Title: Caenorhabditis elegans tag-131, Neuferricin homolog

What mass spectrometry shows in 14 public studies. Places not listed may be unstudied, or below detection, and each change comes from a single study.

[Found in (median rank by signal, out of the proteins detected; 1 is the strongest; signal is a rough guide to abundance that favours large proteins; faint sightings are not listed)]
• gravid adult — #1700 of 3400 (1 study)
• young adult — #2400 of 5400 (1 study)
• L4 larva — #2500 of 6000 (1 study)
• whole animal — #2400 of 5500 (2 studies, 2100 to 2700)
• whole organism — #2300 of 4800 (4 studies, 1900 to 3400)
• dauer larva — #1900 of 3100 (1 study)
• whole body — #2700 of 5200 (5 studies, 2100 to 3200)
• larva — #2300 of 3300 (1 study)

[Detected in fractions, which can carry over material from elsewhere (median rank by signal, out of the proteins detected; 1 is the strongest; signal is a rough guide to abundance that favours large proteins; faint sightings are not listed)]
• L4 larva, mitochondria — #1100 of 5900 (1 study)